== At3g01570 – Oleosin 5, Arabidopsis thaliana ==

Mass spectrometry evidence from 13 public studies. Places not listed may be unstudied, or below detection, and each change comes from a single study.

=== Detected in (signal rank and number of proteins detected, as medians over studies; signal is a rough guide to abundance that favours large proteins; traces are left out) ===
• dry seed | rank 6 of 2800 (1 study)
• seed | rank 57 of 1400 (3 studies, 8 to 68)
• seedling | rank 470 of 4400 (6 studies, 48 to 4000)

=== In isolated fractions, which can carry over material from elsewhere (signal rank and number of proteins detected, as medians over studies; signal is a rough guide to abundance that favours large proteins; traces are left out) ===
• seed, polysomes | rank 4 of 5300 (1 study)
• seed, monosomes | rank 25 of 6300 (1 study)

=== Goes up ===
• imbibed (48 h) vs after-ripened seeds, monosomal fraction, in seeds of Arabidopsis thaliana accession Cvi-0: 2.7x (n=3)
• Cvi-0 vs Col-0, imbibed seeds, monosomal fraction, in seeds of Arabidopsis thaliana accession Cvi-0 vs seeds of Arabidopsis thaliana accession Col-0: 4.2x (n=3)
• Cvi-0 vs Col-0, imbibed seeds, polysomal fraction, in seeds of Arabidopsis thaliana accession Cvi-0 vs seeds of Arabidopsis thaliana accession Col-0: 2.6x (n=3)
• lon1-1 mutant vs wild type Col-0, in 8-day-old dark-grown seedlings of Arabidopsis thaliana: 2.4x (n=3)

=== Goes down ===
• 48 h vs 26 h after imbibition, in seeds of Arabidopsis thaliana Col-0: 3.4x (n=3)
• 72 h vs 48 h after imbibition, in seeds of Arabidopsis thaliana Col-0: 28x (n=3)
• imbibed (48 h) vs freshly harvested seeds, polysomal fraction, in seeds of Arabidopsis thaliana accession Col-0: 8.5x (n=3)
• 24 h white light vs 0 h (etiolated), in whole seedlings of Arabidopsis thaliana Col-0 grown 3 days in the dark: 2.4x (n=3)
• 48 h white light vs 0 h (etiolated), in whole seedlings of Arabidopsis thaliana Col-0 grown 3 days in the dark: 5.1x (n=3)
• 72 h white light vs 0 h (etiolated), in whole seedlings of Arabidopsis thaliana Col-0 grown 3 days in the dark: 6.1x (n=3)
• 96 h white light vs 0 h (etiolated), in whole seedlings of Arabidopsis thaliana Col-0 grown 3 days in the dark: 4.8x (n=3)
• heterozygous uS10c deletion vs wild type, in 3-day-old Arabidopsis thaliana seedlings: 2.7x (n=3)

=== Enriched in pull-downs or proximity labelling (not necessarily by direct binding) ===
• 3HA-FBW2 pull-down in ago1-27 mutant vs Col-0 control, in anti-HA immunoprecipitates from Arabidopsis thaliana seedlings: 5.7x (n=4)

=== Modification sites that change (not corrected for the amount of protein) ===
• K144 ubiquitination (K-ε-GG) (Q9SS98): dexamethasone (10 µM, 6 h, VND7 induction) vs mock, in VND7-VP16-GR line, in 10-day-old Arabidopsis thaliana seedlings: 2.2x higher (n=4)